Homo sapiens ADP-ribosylation factor-like protein 8B (ARL8B) [Q9NVJ2] (entries 1 to 242 of 968)

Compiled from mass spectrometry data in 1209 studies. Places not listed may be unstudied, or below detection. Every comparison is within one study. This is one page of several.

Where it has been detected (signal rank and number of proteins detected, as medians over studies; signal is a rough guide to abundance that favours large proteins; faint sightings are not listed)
skin-derived mast cells: no. 150 of 4100 (1 study)
skin organoid epidermis: no. 270 of 7100 (1 study)
valve interstitial cells: no. 310 of 7600 (1 study)
IMR-90 cells: no. 320 of 7500 (1 study)
Flp-In T-REx 293 cells: no. 360 of 8300 (1 study)
monocyte-derived mature dendritic cells: no. 260 of 3900 (1 study)
QH cells: no. 280 of 3500 (1 study)
monocyte-derived mature dendritic cells (Homo sapiens with Human alphaherpesvirus 1): no. 320 of 3900 (1 study)
mature monocyte-derived dendritic cells (Homo sapiens with human herpesvirus 1): no. 310 of 3800 (1 study)
monocyte-derived mature dendritic cells (Homo sapiens with Human alphaherpesvirus 2): no. 330 of 3900 (1 study)
mature monocyte-derived dendritic cells: no. 320 of 3800 (1 study)
pheochromocytoma cells: no. 320 of 3600 (1 study)
iPSC-derived midbrain dopaminergic neurons: no. 440 of 6800 (2 studies, 320 to 570)
N/TERT-1 keratinocytes: no. 450 of 6900 (1 study)
skin mast cells: no. 300 of 2900 (1 study)
adipose tissue mast cells: no. 320 of 3000 (1 study)
MM6 cells: no. 460 of 5900 (1 study)
CaOV3 cells: no. 430 of 5000 (1 study)
skin tumor: no. 490 of 6500 (1 study)
iPSC-derived macrophages: no. 410 of 4500 (4 studies, 320 to 1400)
OV231 cells: no. 540 of 7200 (1 study)
Tig120 fibroblasts: no. 380 of 3500 (1 study)
mature monocyte-derived dendritic cells (Homo sapiens with human herpesvirus 2): no. 400 of 3800 (1 study)
CD4+ CAR-T cells: no. 480 of 5100 (1 study)
AML blasts: no. 520 of 5800 (2 studies, 330 to 710)
substantia nigra: no. 480 of 4800 (3 studies, 420 to 940)
AMO-1 cells: no. 500 of 5300 (1 study)
iPSC-derived neurons: no. 570 of 6800 (4 studies, 340 to 2200)
adrenal gland: no. 550 of 6300 (3 studies, 550 to 2300)
stratum corneum: no. 410 of 3500 (1 study)
tumor-associated macrophages: no. 480 of 4700 (2 studies, 370 to 580)
blood neutrophils: no. 430 of 3800 (9 studies, middle half 290 to 620)
AML cells: no. 550 of 6000 (3 studies, 280 to 1400)
hepatic stellate cells: no. 570 of 6400 (1 study)
HFFF-TERT fibroblasts (Homo sapiens with human cytomegalovirus): no. 560 of 5800 (1 study)
THP-1 cells (Homo sapiens with Mycobacterium marinum): no. 410 of 3100 (1 study)
epidermal keratinocytes: no. 400 of 2900 (3 studies, 320 to 680)
temporal cortex: no. 520 of 4800 (2 studies, 480 to 550)
skin fibroblasts: no. 510 of 4500 (5 studies, 370 to 4400)
stem cell-derived cerebral organoids: no. 560 of 5600 (1 study)
HEL cells: no. 560 of 5500 (1 study)
blastocyst: no. 590 of 5800 (1 study)
LX-2 cells: no. 670 of 7300 (2 studies, 420 to 910)
MFM223 and MDA-MB-231 cells: no. 650 of 6900 (1 study)
bronchial epithelial cells: no. 540 of 4600 (2 studies, 390 to 690)
JHOC-5 cells: no. 660 of 6900 (2 studies, 660 to 670)
meningioma: no. 370 of 2100 (1 study)
SGBS preadipocytes: no. 410 of 2600 (1 study)
differentiated neural progenitor cells: no. 620 of 5900 (1 study)
PEO1 cells: no. 640 of 6300 (1 study)
brainstem: no. 520 of 4000 (1 study)
THP-1 macrophages: no. 520 of 4000 (10 studies, middle half 470 to 620)
monocyte-derived macrophages: no. 550 of 4300 (9 studies, middle half 270 to 870)
acute myeloid leukemia cells: no. 540 of 4300 (1 study)
EA.hy926 cells: no. 740 of 7900 (2 studies, 350 to 1100)
THP-1 cells: no. 590 of 5000 (16 studies, middle half 530 to 940)
Mono-Mac-6 cells: no. 650 of 6000 (1 study)
SIG-M5 cells: no. 650 of 5800 (1 study)
temporal artery: no. 550 of 4200 (1 study)
head and neck squamous cell carcinoma tumor: no. 820 of 9200 (1 study)
A549-ACE2 cells (Homo sapiens with Severe acute respiratory syndrome-related coronavirus): no. 650 of 5700 (1 study)
ML-2 cells: no. 650 of 5800 (1 study)
entorhinal cortex: no. 600 of 4800 (1 study)
olfactory bulb: no. 500 of 3300 (1 study)
LGG275 astrocytoma cells: no. 630 of 5300 (1 study)
peripheral blood leukemia cells: no. 650 of 5600 (3 studies, 600 to 740)
circulating osteoprogenitor cells: no. 460 of 2900 (1 study)
PL-21 cells: no. 660 of 5700 (1 study)
CD8+ CAR-T cells: no. 700 of 6400 (1 study)
anterior lens capsule: no. 660 of 5500 (1 study)
THP-1 macrophages (Homo sapiens with Vaccinia virus): no. 760 of 7200 (1 study)
hepatocyte-like cells: no. 510 of 3300 (1 study)
peripheral blood AML blasts: no. 670 of 5500 (1 study)
gingival epithelial cells: no. 310 of 1100 (1 study)
NUGC-4 cells: no. 440 of 2300 (1 study)
occipital artery: no. 590 of 4200 (1 study)
brain: no. 650 of 5100 (3 studies, 560 to 1000)
THP-1 cells (Homo sapiens with Semliki Forest virus): no. 640 of 4900 (1 study)
CA1 region of hippocampus: no. 670 of 5300 (1 study)
cardiac microtissue: no. 540 of 3300 (1 study)
CuFi-5 cells: no. 570 of 3700 (1 study)
cardiac endothelial cells: no. 860 of 8400 (1 study)
bronchial epithelial cells (Homo sapiens with Severe acute respiratory syndrome-related coronavirus): no. 700 of 5400 (1 study)
leukocytes: no. 280 of 880 (1 study)
urothelial tumor cells: no. 580 of 3700 (1 study)
3D bone model: no. 550 of 3300 (1 study)
urothelial tumoroids: no. 590 of 3800 (1 study)
intermediate monocytes: no. 620 of 4100 (1 study)
MEL202 R625G-DEG cells: no. 870 of 7900 (1 study)
iPSC-derived dopaminergic neurons: no. 920 of 8800 (1 study)
bronchial epithelial cells (Homo sapiens with Severe acute respiratory syndrome coronavirus 2): no. 730 of 5400 (1 study)
feces (microbial community with Homo sapiens): no. 400 of 1600 (1 study)
low-density neutrophils: no. 570 of 3200 (1 study)
bone marrow: no. 620 of 3800 (2 studies, 420 to 820)
gastric tumor tissue: no. 390 of 1500 (1 study)
macrophages: no. 610 of 3600 (2 studies, 430 to 780)
aortic endothelial cells: no. 940 of 8600 (1 study)
liver endothelial cells: no. 930 of 8400 (1 study)
MV4-11 cells: no. 810 of 6300 (6 studies, 480 to 890)
perirhinal cortex: no. 710 of 4900 (1 study)
Huh7 xenograft tumor (Homo sapiens with Mus musculus): no. 680 of 4400 (1 study)
parietal cortex: no. 620 of 3700 (1 study)
KGN cells: no. 670 of 4200 (2 studies, 590 to 750)
brain endothelial cells: no. 960 of 8500 (1 study)
lentoid bodies: no. 970 of 8700 (1 study)
kidney endothelial cells: no. 960 of 8500 (1 study)
lung endothelial cells: no. 980 of 8500 (1 study)
NCI-H2030 cells: no. 800 of 5600 (2 studies, 490 to 1100)
carotid atherosclerotic plaque: no. 720 of 4400 (1 study)
HFF-1 cells (Homo sapiens with Human betaherpesvirus 5): no. 770 of 5100 (1 study)
temporal lobe: no. 660 of 3800 (1 study)
hair shaft: no. 230 of 440 (2 studies)
LPS141 cells: no. 880 of 6600 (1 study)
naive B cells: no. 630 of 3300 (2 studies, 610 to 640)
thyroid gland: no. 710 of 4100 (2 studies, 500 to 910)
SK-MEL-2 cells: no. 890 of 6600 (1 study)
blood outgrowth endothelial cells: no. 1000 of 8300 (1 study)
HFE145 cells: no. 540 of 2400 (1 study)
EOL-1 cells: no. 850 of 5900 (1 study)
sperm: no. 640 of 3300 (6 studies, 240 to 1200)
H460 cells: no. 780 of 4800 (2 studies, 400 to 1200)
OCI-AML3 cells: no. 750 of 4300 (3 studies, 340 to 1100)
melanoma: no. 970 of 7300 (3 studies, 700 to 980)
prostate cancer cells: no. 960 of 7100 (3 studies, 850 to 1300)
brain organoids (Homo sapiens with Oropouche virus): no. 820 of 5200 (1 study)
occipital cortex: no. 700 of 3800 (1 study)
metastatic pancreatic ductal adenocarcinoma tumor: no. 950 of 7000 (1 study)
Merkel cell carcinoma xenograft tumor (Homo sapiens with Mus musculus): no. 1200 of 11000 (1 study)
keratinocytes: no. 730 of 4100 (6 studies, 640 to 1900)
intestinal epithelial cell monolayers: no. 850 of 5500 (1 study)
proximal tubular epithelial cells: no. 920 of 6400 (1 study)
fibroblasts (Homo sapiens with Human betaherpesvirus 5): no. 960 of 6900 (1 study)
HMy2.C1R cells: no. 1000 of 7700 (1 study)
OCI-AML5 cells: no. 900 of 5900 (1 study)
DKFZ-BT66 cells: no. 890 of 5700 (1 study)
leukemic stem/progenitor cells: no. 1000 of 7800 (1 study)
1411H cells: no. 540 of 2100 (1 study)
SaOS-2 cells: no. 880 of 5400 (2 studies, 180 to 1600)
rectal cancer: no. 760 of 4000 (1 study)
cultured adipocytes: no. 930 of 6000 (1 study)
iPSC-derived astrocytes: no. 1000 of 6800 (4 studies, 730 to 1300)
SKM-1 cells: no. 940 of 6000 (1 study)
T-ALL cells: no. 1000 of 7500 (1 study)
glomeruli: no. 750 of 3800 (2 studies, 630 to 880)
placental villi (Homo sapiens with Zika virus): no. 690 of 3200 (1 study)
placental villi: no. 700 of 3200 (1 study)
vertebra bone marrow: no. 910 of 5400 (1 study)
epidermis: no. 540 of 1900 (5 studies, 270 to 680)
myospheres: no. 620 of 2500 (1 study)
premotor cortex: no. 760 of 3700 (1 study)
neural stem cells: no. 1200 of 8400 (2 studies, 480 to 1800)
Purkinje cells: no. 730 of 3400 (1 study)
dentate gyrus: no. 880 of 4900 (1 study)
esophageal epithelium: no. 640 of 2500 (1 study)
prefrontal cortex: no. 900 of 5000 (2 studies, 670 to 1100)
thoracic aorta: no. 1100 of 6800 (1 study)
cardiac fibroblasts: no. 720 of 3200 (2 studies, 640 to 810)
pluripotent stem cells: no. 970 of 5600 (1 study)
induced hepatocytes: no. 990 of 5900 (1 study)
germinal vesicle oocytes: no. 1000 of 6000 (1 study)
skin: no. 760 of 3400 (9 studies, middle half 540 to 1100)
ME-1 cells: no. 990 of 5800 (1 study)
aortic smooth muscle cells: no. 950 of 5300 (1 study)
BT-474 cells: no. 1100 of 7300 (2 studies, 830 to 1400)
K562 cells: no. 1000 of 6100 (21 studies, middle half 790 to 1700)
articular chondrocytes: no. 1100 of 7200 (1 study)
2-cell embryo: no. 1000 of 6100 (1 study)
kidney tubular epithelial cells: no. 1300 of 9200 (1 study)
pluripotent stem cell-derived neurons: no. 850 of 4100 (1 study)
microglia: no. 1100 of 7200 (1 study)
ovarian tumor: no. 1100 of 7300 (3 studies, 990 to 1800)
endothelial colony forming cells: no. 1200 of 8300 (1 study)
HFF-1 cells: no. 910 of 4700 (4 studies, 500 to 1200)
enteroids: no. 1100 of 6300 (1 study)
iPSC-derived microglia: no. 920 of 4800 (4 studies, 200 to 2400)
HPAC cells: no. 860 of 4100 (2 studies, 660 to 1000)
ES-2 cells: no. 930 of 4800 (1 study)
Huh7 cells (Homo sapiens with Severe acute respiratory syndrome coronavirus 2): no. 1200 of 7600 (1 study)
H1975 cells: no. 740 of 3000 (1 study)
PLB-985 cells: no. 1000 of 5900 (1 study)
bile duct: no. 930 of 4600 (1 study)
BEAS-2B cells: no. 980 of 5100 (2 studies, 720 to 1200)
middle temporal gyrus: no. 780 of 3200 (1 study)
saliva: no. 470 of 1200 (1 study)
sensorimotor cortex: no. 780 of 3200 (1 study)
ReN-derived astrocytes: no. 660 of 2300 (1 study)
white matter: no. 700 of 2600 (5 studies, 370 to 860)
OCI-AML2 cells: no. 1000 of 5200 (2 studies, 900 to 1100)
esophagus: no. 870 of 4000 (4 studies, 260 to 1100)
HFF-1 cells (Homo sapiens with Monkeypox virus): no. 760 of 3000 (1 study)
ARPE-19 cells: no. 1100 of 6600 (2 studies, 820 to 1400)
cerebellum: no. 840 of 3700 (3 studies, 600 to 1300)
PC-3 cells: no. 1100 of 5800 (8 studies, middle half 930 to 1500)
SF188 cells: no. 740 of 2800 (1 study)
lung airway cells: no. 540 of 1500 (1 study)
kidney tubules: no. 990 of 5000 (1 study)
LM3 cells: no. 1000 of 5300 (1 study)
bone marrow mesenchymal stromal cells: no. 990 of 4800 (2 studies, 550 to 1400)
Huh7 cells: no. 1200 of 7200 (11 studies, middle half 1000 to 1900)
liver sinusoidal endothelial cells: no. 1200 of 6800 (1 study)
semen: no. 610 of 1800 (1 study)
MOLM-13 cells: no. 1100 of 5800 (3 studies, 730 to 1700)
NB4 cells: no. 1100 of 6000 (1 study)
organotypic epidermis: no. 1200 of 6700 (1 study)
sputum: no. 680 of 2200 (2 studies, 570 to 800)
KM12C cells: no. 1200 of 6800 (1 study)
WM239A cells: no. 1200 of 7200 (1 study)
breast tumor: no. 1000 of 4600 (5 studies, 750 to 1200)
MKN45 cells: no. 730 of 2400 (1 study)
pancreas: no. 1100 of 5400 (4 studies, 1000 to 1500)
SK-HEP-1 cells: no. 900 of 3600 (1 study)
A-498 cells: no. 1100 of 5300 (2 studies, 950 to 1200)
QBI-293 cells: no. 1200 of 7000 (1 study)
bladder cancer cell lines: no. 1000 of 4900 (1 study)
cholangiocytes: no. 1300 of 7500 (1 study)
OV81.2 cells: no. 1300 of 7200 (1 study)
pelvis: no. 1100 of 5400 (1 study)
OECM-1 cells: no. 1200 of 6700 (1 study)
U2OS cells: no. 1200 of 6400 (15 studies, middle half 890 to 1800)
OCI cells: no. 800 of 2900 (1 study)
pancreatic islets: no. 1100 of 5800 (2 studies, 930 to 1400)
olfactory mucosa: no. 870 of 3300 (1 study)
colon: no. 1000 of 4400 (7 studies, 910 to 2100)
bone marrow mesenchymal progenitor cells: no. 890 of 3500 (1 study)
trophectoderm-like cells: no. 1400 of 8600 (1 study)
cerebral cortex: no. 1100 of 5500 (4 studies, 860 to 1300)
high-grade glioma: no. 890 of 3500 (2 studies, 400 to 1400)
iPSC-derived cardiomyocytes: no. 1000 of 4600 (8 studies, middle half 890 to 1300)
KM12SM cells: no. 1200 of 6700 (1 study)
RS4;11 cells: no. 1200 of 5800 (1 study)
hippocampus: no. 990 of 4200 (3 studies, 730 to 1000)
adipose-derived stem cells: no. 850 of 3100 (1 study)
DKFZ-BT40 cells: no. 1100 of 5600 (1 study)
glioblastoma stem cells: no. 760 of 2500 (1 study)
iPSC-derived podocytes: no. 900 of 3400 (1 study)
kidney: no. 920 of 3600 (6 studies, 520 to 1700)
KURAMOCHI cells: no. 1100 of 5100 (1 study)
interventricular septum: no. 1100 of 5400 (1 study)
retinal pigment epithelium: no. 1300 of 7100 (1 study)
U-87 MG cells: no. 1100 of 5200 (4 studies, 630 to 1400)
jejunal enterocytes: no. 1200 of 6200 (1 study)
oral squamous cell carcinoma: no. 1100 of 4600 (1 study)